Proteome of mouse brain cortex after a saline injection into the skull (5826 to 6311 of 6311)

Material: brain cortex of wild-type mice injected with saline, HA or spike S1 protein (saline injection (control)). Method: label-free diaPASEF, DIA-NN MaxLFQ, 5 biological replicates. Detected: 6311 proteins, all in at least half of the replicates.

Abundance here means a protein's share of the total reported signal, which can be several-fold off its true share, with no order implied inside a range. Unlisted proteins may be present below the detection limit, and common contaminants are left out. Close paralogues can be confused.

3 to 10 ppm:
Aladin (Aaas); Alpha- and gamma-adaptin-binding protein p34 (Aagab); Angio-associated migratory protein (Aamp); Phospholipid-transporting ATPase ABCA1 (Abca1); ABC-type organic anion transporter ABCA8B (Abca8b); ATP-binding cassette sub-family C member 4 (Abcc4); 1-acylglycerol-3-phosphate O-acyltransferase ABHD5 (Abhd5); Tyrosine-protein kinase ABL1 (Abl1).
Acetylcholinesterase (Ache); Acyl-coenzyme A thioesterase 2, mitochondrial (Acot2); Disintegrin and metalloproteinase domain-containing protein 15 (Adam15); Uncharacterized aarF domain-containing protein kinase 5 (Adck5); Adenylate cyclase type 6 (Adcy6); Adipose-secreted signaling protein (Adissp); Actin filament-associated protein 1 (Afap1); Arf-GAP with GTPase, ANK repeat and PH domain-containing protein 1 (Agap1).
Cytosolic carboxypeptidase 6 (Agbl4); Protein argonaute-2 (Ago2); 1-acyl-sn-glycerol-3-phosphate acyltransferase epsilon (Agpat5); Alkyldihydroxyacetonephosphate synthase, peroxisomal (Agps); Dol-P-Glc:Glc(2)Man(9)GlcNAc(2)-PP-Dol alpha-1,2-glucosyltransferase (Alg10b); RNA demethylase ALKBH5 (Alkbh5); Probable RNA/DNA demethylase ALKBH6 (Alkbh6); N-acetylglucosamine-6-phosphate deacetylase (Amdhd2).
Protein angel homolog 2 (Angel2); Ankyrin repeat domain-containing protein 13A (Ankrd13a); Ankyrin repeat domain-containing protein 27 (Ankrd27); Apolipoprotein A-II (Apoa2); Beta-2-glycoprotein 1 (Apoh); ADP-ribosylation factor 3 (Arf3/Arf1); Rho GTPase-activating protein 6 (Arhgap6); Rho guanine nucleotide exchange factor 10 (Arhgef10).
Rho guanine nucleotide exchange factor 10-like protein (Arhgef10l); Actin-related protein 2/3 complex subunit 1B (Arpc1b); Arylsulfatase G (Arsg); Adipocyte-related X-chromosome expressed sequence 1 (Arxes1/Arxes2); Activating signal cointegrator 1 complex subunit 2 (Ascc2); Acid-sensing ion channel 2 (Asic2); Calcium-transporting ATPase type 2C member 1 (Atp2c1); Ataxin-7-like protein 3 (Atxn7l3).
Beta-1,3-glucosyltransferase (B3glct); BBSome-interacting protein 1 (Bbip1); 2-oxoisovalerate dehydrogenase subunit beta, mitochondrial (Bckdhb); Bridging integrator 2 (Bin2); Baculoviral IAP repeat-containing protein 2 (Birc2); Basic helix-loop-helix ARNT-like protein 1 (Bmal1); BMP/retinoic acid-inducible neural-specific protein 3 (Brinp3); Seipin (Bscl2).
Bone marrow stromal antigen 2 (Bst2); Complement C1q subcomponent subunit B (C1qb); C2 domain-containing protein 2 (C2cd2); Voltage-dependent L-type calcium channel subunit alpha-1D (Cacna1d); Splicing factor Cactin (Cactin); Calpain-7 (Capn7); Histone-arginine methyltransferase CARM1 (Carm1); Probable cysteine--tRNA ligase, mitochondrial (Cars2).
Caspase-7 (Casp7); Cytosolic arginine sensor for mTORC1 subunit 2 (Castor2); Caveolin-2 (Cav2); Cell surface hyaluronidase (Cemip2); Carboxylesterase 1C (Ces1c); Chromodomain-helicase-DNA-binding protein 1-like (Chd1l); Cholesin (Chlsn); Chloride intracellular channel protein 6 (Clic6).
Circadian locomoter output cycles protein kaput (Clock); Cochlin (Coch); Collagen alpha-1(XIV) chain (Col14a1); Collagen alpha-5(VI) chain (Col6a5); Cleavage and polyadenylation specificity factor subunit 1 (Cpsf1); Carnitine O-palmitoyltransferase 1, liver isoform (Cpt1a); Ceramide-1-phosphate transfer protein (Cptp); Death domain-containing protein CRADD (Cradd).
Histone lysine acetyltransferase CREBBP (Crebbp); Protein CREG2 (Creg2); Corticoliberin (Crh); Cysteine sulfinic acid decarboxylase (Csad); Macrophage colony-stimulating factor 1 receptor (Csf1r); Cysteine and glycine-rich protein 2 (Csrp2); C-terminal-binding protein 2 (Ctbp2); Di-N-acetylchitobiase (Ctbs).
Transcriptional repressor CTCF (Ctcf); Cystathionine gamma-lyase (Cth); Catenin alpha-3 (Ctnna3); Lysosomal protective protein (Ctsa); Copper homeostasis protein cutC homolog (Cutc); Pre-mRNA-splicing factor CWC22 homolog (Cwc22); Cytochrome b-245 chaperone 1 (Cybc1); Cytochrome P450 CYP2J9 (Cyp2j9).
Leukotriene-B4 omega-hydroxylase 3 (Cyp4f14); Dapper homolog 2 (Dact2); Death-associated protein kinase 3 (Dapk3); Dysbindin domain-containing protein 1 (Dbndd1); ATP-dependent RNA helicase DDX18 (Ddx18); Probable ATP-dependent RNA helicase DDX20 (Ddx20); DENN domain-containing protein 5A (Dennd5a); Integral membrane protein DGCR2/IDD (Dgcr2).
Deoxyhypusine synthase (Dhps); RNA helicase (Dhx38); ATP-dependent RNA helicase DHX8 (Dhx8); Exosome complex exonuclease RRP44 (Dis3); Disks large homolog 5 (Dlg5); DnaJ homolog subfamily C member 18 (Dnajc18); DNA (cytosine-5)-methyltransferase 3A (Dnmt3a); Dipeptidyl peptidase 9 (Dpp9).
D-aminoacyl-tRNA deacylase 2 (Dtd2); Dual specificity protein phosphatase 10 (Dusp10); Dual specificity phosphatase 28 (Dusp28); Eukaryotic translation initiation factor 1A (Eif1a); Zinc phosphodiesterase ELAC protein 2 (Elac2); Uridylate-specific endoribonuclease (Endou); Beta-enolase (Eno3); Ectonucleotide pyrophosphatase/phosphodiesterase family member 1 (Enpp1).
E1A-binding protein p400 (Ep400); Endoplasmic reticulum aminopeptidase 1 (Erap1); DNA excision repair protein ERCC-1 (Ercc1); DNA excision repair protein ERCC-6-like (Ercc6l); Endoplasmic reticulum-Golgi intermediate compartment protein 3 (Ergic3); Splicing factor ESS-2 homolog (Ess2); Ethanolamine kinase 1 (Etnk1); Ethanolamine-phosphate phospho-lyase (Etnppl).
Transcription factor ETV6 (Etv6); Constitutive coactivator of peroxisome proliferator-activated receptor gamma (Fam120b); Protein FAM50A (Fam50a); Protein FAM98A (Fam98a); F-box only protein 44 (Fbxo44); Tyrosine-protein kinase Fer (Fer); Bis(5'-adenosyl)-triphosphatase (Fhit); Fibrinogen C domain-containing protein 1 (Fibcd1).
Filamin-C (Flnc); Fibronectin type III domain-containing protein 10 (Fndc10); Focadhesin (Focad); Folate receptor alpha (Folr1); Alpha-(1,6)-fucosyltransferase (Fut8); Galactose-3-O-sulfotransferase 3 (Gal3st3); Growth arrest-specific protein 2 (Gas2); Guided entry of tail-anchored proteins factor 1 (Get1).
Glutathione hydrolase 5 proenzyme (Ggt5); Golgi-associated plant pathogenesis-related protein 1 (Glipr2); Glycerate kinase (Glyctk); Predicted gene, 55359 (Gm55359); Glucosamine-6-phosphate deaminase 1 (Gnpda1); GON-4-like protein (Gon4l); GPI-anchor transamidase component GPAA1 (Gpaa1); G-protein-signaling modulator 2 (Gpsm2).
Protein Aster-A (Gramd1a); Growth factor receptor-bound protein 10 (Grb10); Glutamate receptor ionotropic, NMDA 3A (Grin3a); G protein-coupled receptor kinase 5 (Grk5); Glutathione S-transferase Mu 2 (Gstm2); General transcription factor 3C polypeptide 1 (Gtf3c1); General transcription factor 3C polypeptide 4 (Gtf3c4); Translation factor Guf1, mitochondrial (Guf1).
Glycogen [starch] synthase, muscle (Gys1); Hematopoietic lineage cell-specific protein (Hcls1); Histone deacetylase 3 (Hdac3); Hephaestin (Heph); Porphobilinogen deaminase (Hmbs); Hemopexin (Hpx); HCLS1-binding protein 3 (Hs1bp3); Iron-sulfur cluster assembly factor IBA57, mitochondrial (Iba57).
Interferon-activated gene 206 (Ifi206); Immunoglobulin superfamily DCC subclass member 4 (Igdcc4); Interleukin-6 receptor subunit beta (Il6st); 2-hydroxyacyl-CoA lyase 2 (Ilvbl); Type II inositol 3,4-bisphosphate 4-phosphatase (Inpp4b); Phosphatidylinositol polyphosphate 5-phosphatase type IV (Inpp5e); Integrator complex subunit 13 (IntS13); Integrator complex subunit 4 (Ints4).
Importin-11 (Ipo11); Importin-13 (Ipo13); Inositol 1,4,5-trisphosphate-gated calcium channel ITPR2 (Itpr2); Inositol 1,4,5-trisphosphate-gated calcium channel ITPR3 (Itpr3); Transcription factor JunD (Jund); Katanin-interacting protein (Katnip); Calcium-activated potassium channel subunit beta-4 (Kcnmb4); Small conductance calcium-activated potassium channel protein 2 (Kcnn2).
Potassium voltage-gated channel subfamily KQT member 3 (Kcnq3); Lysine-specific demethylase 5A (Kdm5a); Protein KHNYN (Khnyn); DNA/RNA-binding protein KIN17 (Kin); Keratin, type II cytoskeletal 8 (Krt8); Lysosomal acid lipase/cholesteryl ester hydrolase (Lipa); Protein LLP homolog (Llph); VIP36-like protein (Lman2l).
G-protein coupled receptor-associated protein LMBRD2 (Lmbrd2); Lon protease homolog 2, peroxisomal (Lonp2); DISP complex protein LRCH3 (Lrch3); Ligand-dependent nuclear receptor-interacting factor 1 (Lrif1); Leucine-rich repeat-containing protein 1 (Lrrc1); Leucine-rich repeat-containing protein 24 (Lrrc24); Leucine-rich repeat-containing protein 58 (Lrrc58); Volume-regulated anion channel subunit LRRC8C (Lrrc8c).
Lumican (Lum); Tyrosine-protein kinase Lyn (Lyn); LYR motif-containing protein 2 (Lyrm2); LYR motif-containing protein 9 (Lyrm9); Mitogen-activated protein kinase kinase kinase 12 (Map3k12); Mitogen-activated protein kinase 11 (Mapk11); Mitogen-activated protein kinase 4 (Mapk4); Megakaryocyte-associated tyrosine-protein kinase (Matk).
Multiple coagulation factor deficiency protein 2 homolog (Mcfd2); MAPK regulated corepressor interacting protein 2 (Mcrip2); Malignant T-cell-amplified sequence 1 (Mcts1); Mediator of RNA polymerase II transcription subunit 24 (Med24); eEF1A lysine and N-terminal methyltransferase (Mettl13); Microfibril-associated glycoprotein 4 (Mfap4); Probable E3 ubiquitin-protein ligase MID2 (Mid2); MIF4G domain-containing protein (Mif4gd).
Multimerin-2 (Mmrn2); Modulator of apoptosis 1 (Moap1); MOB kinase activator 1B (Mob1b/Mob1a); Vacuolar fusion protein MON1 homolog A (Mon1a); Motile sperm domain-containing protein 2 (Mospd2); U3 small nucleolar ribonucleoprotein protein MPP10 (Mphosph10); Mpv17-like protein (Mpv17l); C-type mannose receptor 2 (Mrc2).
rRNA methyltransferase 3, mitochondrial (Mrm3); Large ribosomal subunit protein bL27m (Mrpl27); Large ribosomal subunit protein uL30m (Mrpl30); Large ribosomal subunit protein bL33m (Mrpl33); Large ribosomal subunit protein mL51 (Mrpl51); Small ribosomal subunit protein uS14m (Mrps14); Small ribosomal subunit protein uS2m (Mrps2); Small ribosomal subunit protein bS21m (Mrps21).
Small ribosomal subunit protein mS26 (Mrps26); Large ribosomal subunit protein mL65 (Mrps30); DNA mismatch repair protein Msh6 (Msh6); NADH-ubiquinone oxidoreductase chain 2 (mt-Nd2); Major vault protein (Mvp); N-alpha-acetyltransferase 50 (Naa50); NALCN channel auxiliary factor 1 (Nalf1); N-acylneuraminate-9-phosphatase (Nanp).
Nicotinate phosphoribosyltransferase (Naprt); Nuclear cap-binding protein subunit 3 (Ncbp3); Nck-associated protein 5-like (Nckap5l); NADH dehydrogenase (ubiquinone) complex I, assembly factor 6 (Ndufaf6); Protein arginine methyltransferase NDUFAF7, mitochondrial (Ndufaf7); Neuralized-like protein 4 (Neurl4); NHL repeat-containing protein 3 (Nhlrc3); Protein Niban 1 (Niban1).
Nipped-B-like protein (Nipbl); NF-kappa-B-repressing factor (Nkrf); Nucleoside diphosphate kinase homolog 7 (Nme7); Nucleolar complex protein 3 homolog (Noc3l); Nephrocystin-1 (Nphp1); GATOR1 complex protein NPRL3 (Nprl3); Ribosyldihydronicotinamide dehydrogenase [quinone] (Nqo2); Nuclear receptor subfamily 2 group C member 2 (Nr2c2).
Pro-neuregulin-2, membrane-bound isoform (Nrg2); E3 SUMO-protein ligase NSE2 (Nsmce2); Nucleoporin NUP188 (Nup188); Mimecan (Ogn); Olfactory marker protein (Omp); Oxysterol-binding protein-related protein 11 (Osbpl11); Oxysterol-binding protein-related protein 5 (Osbpl5); P2X purinoceptor 7 (P2rx7).
Transmembrane prolyl 4-hydroxylase (P4htm); Protein-arginine deiminase type-2 (Padi2); Pantothenate kinase 2, mitochondrial (Pank2); Bifunctional 3'-phosphoadenosine 5'-phosphosulfate synthase 2 (Papss2); Partitioning defective 6 homolog beta (Pard6b); Pre-B-cell leukemia transcription factor 1 (Pbx1); Pericentrin (Pcnt); Pecanex-like protein 1 (Pcnx1).
High affinity cAMP-specific and IBMX-insensitive 3',5'-cyclic phosphodiesterase 8A (Pde8a); PDZ domain-containing 2 (Pdzd2); Paternally-expressed gene 3 protein (Peg3); Protein pelota homolog (Pelo); Phosphoglycerate mutase 2 (Pgam2); GPI inositol-deacylase (Pgap1); Polyhomeotic-like protein 3 (Phc3); PHD finger protein 10 (Phf10).
Phosphorylase b kinase regulatory subunit beta (Phkb); Phytanoyl-CoA dioxygenase, peroxisomal (Phyh); GPI-anchor transamidase (Pigk); Phosphatidylinositol 4,5-bisphosphate 3-kinase catalytic subunit beta isoform (Pik3cb); cAMP-dependent protein kinase inhibitor alpha (Pkia); Plakophilin-2 (Pkp2); Cytosolic phospholipase A2 (Pla2g4a); 1-phosphatidylinositol 4,5-bisphosphate phosphodiesterase delta-4 (Plcd4).
PI-PLC X domain-containing protein 2 (Plcxd2); PI-PLC X domain-containing protein 3 (Plcxd3); Pleckstrin homology domain-containing family A member 2 (Plekha2); Pleckstrin homology domain-containing family M member 2 (Plekhm2); Phospholipid phosphatase 1 (Plpp1); Phospholipid transfer protein (Pltp); GDP-fucose protein O-fucosyltransferase 2 (Pofut2); Pogo transposable element with ZNF domain (Pogz).
DNA-directed RNA polymerase II subunit RPB2 (Polr2b); DNA-directed RNA polymerases I, II, and III subunit RPABC1 (Polr2e); Processing of 1, ribonuclease P/MRP family, (S. cerevisiae) (Pop1); Liprin-beta-2 (Ppfibp2); Serine/threonine-protein phosphatase 4 regulatory subunit 4 (Ppp4r4); Papillary Renal Cell carcinoma (Translocation-associated) (Prcc); 5'-AMP-activated protein kinase subunit gamma-1 (Prkag1); Proline-rich protein 12 (Prr12).
Pentatricopeptide repeat-containing protein 1, mitochondrial (Ptcd1); Protein tyrosine phosphatase type IVA 3 (Ptp4a3); Protein tyrosine phosphatase domain-containing protein 1 (Ptpdc1); Tyrosine-protein phosphatase non-receptor type 12 (Ptpn12); PWWP domain-containing DNA repair factor 3A (Pwwp3a); UPF0598 protein C8orf82 homolog (Q8VE95); Ras-related protein Rab-28 (Rab28); Geranylgeranyl transferase type-2 subunit beta (Rabggtb).
Retinoic acid-induced protein 1 (Rai1); Ran guanine nucleotide release factor (Rangrf); Ras GTPase-activating protein 2 (Rasa2); Ras association domain-containing protein 5 (Rassf5); Retinoblastoma-binding protein 5 (Rbbp5); Pre-mRNA-splicing factor RBM22 (Rbm22); REST corepressor 1 (Rcor1); Retinol dehydrogenase 11 (Rdh11).
Retinol dehydrogenase 13 (Rdh13); GTP-binding protein REM 2 (Rem2); Regulator of G-protein signaling 3 (Rgs3); RAD50-interacting protein 1 (Rint1); RING finger protein 112 (Rnf112); Ring finger protein 39 (Rnf39); Roundabout homolog 1 (Robo1); Replication protein A 32 kDa subunit (Rpa2).
Protein fantom (Rpgrip1l); Ribosomal protein S6 kinase alpha-1 (Rps6ka1); Mitochondrial mRNA pseudouridine synthase Rpusd3 (Rpusd3); Arginine/serine-rich coiled-coil protein 2 (Rsrc2); RUN domain-containing protein 1 (Rundc1); Histone deacetylase complex subunit SAP130 (Sap130); Sarcosine dehydrogenase, mitochondrial (Sardh); Protein strawberry notch homolog 2 (Sbno2).
Splicing factor, arginine/serine-rich 19 (Scaf1); Protein-associating with the carboxyl-terminal domain of ezrin (Scyl3); Signal peptidase complex catalytic subunit SEC11A (Sec11a); Selenocysteine insertion sequence-binding protein 2-like (Secisbp2l); Sentrin-specific protease 2 (Senp2); Sphingosine-1-phosphate lyase 1 (Sgpl1); Small G protein signaling modulator 2 (Sgsm2); Small G protein signaling modulator 3 (Sgsm3).
SID1 transmembrane family member 1 (Sidt1); SID1 transmembrane family member 2 (Sidt2); Sigma non-opioid intracellular receptor 1 (Sigmar1); Mitochondrial thiamine pyrophosphate carrier (Slc25a19); Band 3 anion transport protein (Slc4a1); Cationic amino acid transporter 2 (Slc7a2); Probable RNA polymerase II nuclear localization protein SLC7A6OS (Slc7a6os); Mothers against decapentaplegic homolog 1 (Smad1/Smad5).
SWI/SNF-related matrix-associated actin-dependent regulator of chromatin subfamily B member 1 (Smarcb1); Serine/threonine-protein kinase SMG1 (Smg1); Nonsense-mediated mRNA decay factor SMG7 (Smg7); Sphingomyelin phosphodiesterase 4 (Smpd4); Sorting nexin-9 (Snx9); VPS10 domain-containing receptor SorCS3 (Sorcs3); Sperm-associated antigen 1 (Spag1); Protein spire homolog 2 (Spire2).
SPRY domain-containing protein 4 (Spryd4); Sulfiredoxin-1 (Srxn1); Serine/threonine-protein kinase 10 (Stk10); Serine/threonine-protein kinase 16 (Stk16); Syntaxin-18 (Stx18); Rho GTPase-activating protein SYDE1 (Syde1); Synaptopodin-2 (Synpo2); Synaptotagmin-6 (Syt6).
TATA-box-binding protein-associated factor 4 (Taf4); Transcription initiation factor TFIID subunit 8 (Taf8); Protein TANC1 (Tanc1); Deoxyribonuclease TATDN1 (Tatdn1); TBC1 domain family member 13 (Tbc1d13); TBC1 domain family member 4 (Tbc1d4); TANK-binding kinase 1-binding protein 1 (Tbkbp1); T-cell activation inhibitor, mitochondrial (TCAIM).
Tudor domain-containing protein 7 (Tdrd7); Testis-expressed protein 264 homolog (Tex264); Thrombospondin-4 (Thbs4); TLC domain-containing protein 4 (Tlcd4); Transmembrane and coiled-coil domain protein 3 (Tmcc3); Transmembrane protein 106B (Tmem106b); Transmembrane protein 151A (Tmem151a); Protein kish-A (Tmem167a).
Transmembrane protein 181A (Tmem181a); Transmembrane protein 25 (Tmem25); Trimeric intracellular cation channel type B (Tmem38b); Transmembrane protein 59 (Tmem59); TOM1-like protein 1 (Tom1l1); Torsin-1A (Tor1a); Torsin-2A (Tor2a); Torsin-3A (Tor3a).
Thiopurine S-methyltransferase (Tpmt); Trafficking protein particle complex subunit 11 (Trappc11); E3 ubiquitin-protein ligase Trim36 (Trim36); Cdc42-interacting protein 4 (Trip10); tRNA (uracil-5-)-methyltransferase homolog A (Trmt2a); Mitochondrial tRNA-specific 2-thiouridylase 1 (Trmu); Short transient receptor potential channel 6 (Trpc6); Pseudouridylate synthase TRUB1 (Trub1).
Tetratricopeptide repeat protein 33 (Ttc33); Tetratricopeptide repeat protein 38 (Ttc38); Tubulin polyglutamylase TTLL7 (Ttll7); Ubiquitin-conjugating enzyme E2 G1 (Ube2g1); 2-hydroxyacylsphingosine 1-beta-galactosyltransferase (Ugt8); Serine/threonine-protein kinase ULK3 (Ulk3); Protein unc-45 homolog A (Unc45a); Netrin receptor UNC5C (Unc5c).
Ubiquitin carboxyl-terminal hydrolase 13 (Usp13); Ubiquitin carboxyl-terminal hydrolase 43 (Usp43); Valine--tRNA ligase, mitochondrial (Vars2); Protein N-lysine methyltransferase METTL21D (Vcpkmt); Protein virilizer homolog (Virma); Vacuolar protein sorting-associated protein 26C (Vps26c); Vam6/Vps39-like protein (Vps39); Serine/threonine-protein kinase VRK1 (Vrk1).
WD repeat-containing protein 20 (Wdr20); WD repeat-containing protein 41 (Wdr41); WD repeat-containing protein 43 (Wdr43); WD repeat domain phosphoinositide-interacting protein 4 (Wdr45); WD repeat-containing protein 5 (Wdr5); Integrator complex assembly factor WDR73 (Wdr73); WD repeat-containing protein 81 (Wdr81); WD repeat, SAM and U-box domain-containing protein 1 (Wdsub1).
Pre-mRNA-splicing regulator WTAP (Wtap); NEDD4-like E3 ubiquitin-protein ligase WWP2 (Wwp2); X-ray repair cross-complementing protein 6 (Xrcc6); Ubiquitin thioesterase OTU1 (Yod1); AN1-type zinc finger protein 1 (Zfand1); Zinc finger protein 37 (Zfp37); Zinc fingers and homeoboxes protein 2 (Zhx2); Zinc finger matrin-type protein 3 (Zmat3).
Zinc finger matrin-type protein 4 (Zmat4); Zinc finger MYM-type protein 3 (Zmym3); Zinc finger MYND domain-containing protein 11 (Zmynd11); Zinc finger protein 346 (Znf346); Zinc finger and SCAN domain-containing 18 (Zscan18); Zinc finger and SCAN domain-containing protein 26 (Zscan26).

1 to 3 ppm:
Disintegrin and metalloproteinase domain-containing protein 9 (Adam9); AP-5 complex subunit zeta-1 (Ap5z1); RNA helicase aquarius (Aqr); Branched-chain-amino-acid aminotransferase, mitochondrial (Bcat2); Integrator complex assembly factor BRAT1 (Brat1); Cilia- and flagella-associated protein 74 (Cfap74); Protein CLEC16A (Clec16a); Cardiomyopathy-associated protein 5 (Cmya5); CCR4-NOT transcription complex subunit 11 (Cnot11); DDB1- and CUL4-associated factor 11 (Dcaf11); dCTP pyrophosphatase 1 (Dctpp1); 3-beta-hydroxysteroid-Delta(8),Delta(7)-isomerase (Ebp); Polypeptide N-acetylgalactosaminyltransferase 16 (Galnt16); Lysosomal cholesterol signaling protein (Gpr155); General transcription factor 3C polypeptide 5 (Gtf3c5); Hdc homolog, cell cycle regulator (Heca); Protein-S-isoprenylcysteine O-methyltransferase (Icmt); Type II inositol 1,4,5-trisphosphate 5-phosphatase (Inpp5b); Integrator complex subunit 14 (Ints14).
Isochorismatase domain-containing protein 1 (Isoc1); Histone acetyltransferase KAT7 (Kat7); Lysine-specific demethylase 5C (Kdm5c); Histone-lysine N-methyltransferase 2A (Kmt2a); Legumain (Lgmn); Phospholysine phosphohistidine inorganic pyrophosphate phosphatase (Lhpp); Volume-regulated anion channel subunit LRRC8D (Lrrc8d); Mini-chromosome maintenance complex-binding protein (Mcmbp); Homeobox protein Meis2 (Meis2); CDK-activating kinase assembly factor MAT1 (Mnat1); MAGUK p55 subfamily member 7 (Mpp7); Phosphatidylinositol-3,5-bisphosphate 3-phosphatase MTMR6 (Mtmr6); Poly(rC)-binding protein 4 (Pcbp4); Phospholipase D1 (Pld1); PR domain zinc finger protein 8 (Prdm8); Serine/threonine-protein kinase D1 (Prkd1); Ribose-phosphate diphosphokinase (Prps1l1); Polypyrimidine tract-binding protein 3 (Ptbp3); Ras-GEF domain-containing family member 1C (Rasgef1c).
Replication factor C subunit 1 (Rfc1); Corticosteroid-binding globulin (Serpina6); Solute carrier family 12 member 4 (Slc12a4); Brain mitochondrial carrier protein 1 (Slc25a14); Solute carrier family 26 member 6 (Slc26a6); Serine/threonine-protein kinase 11-interacting protein (Stk11ip); T-complex protein 11-like protein 2 (Tcp11l2); Transforming growth factor-beta-induced protein ig-h3 (Tgfbi); Thyroid hormone receptor alpha (Thra); TLE family member 5 (Tle5); Short transient receptor potential channel 4 (Trpc4); Tetratricopeptide repeat protein 17 (Ttc17); Speckle targeted PIP5K1A-regulated poly(A) polymerase (Tut1); UDP-glucose 6-dehydrogenase (Ugdh); Ubiquitin carboxyl-terminal hydrolase 38 (Usp38); Guanine nucleotide exchange factor VAV3 (Vav3); Exportin-6 (Xpo6).

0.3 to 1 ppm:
Asporin (Aspn).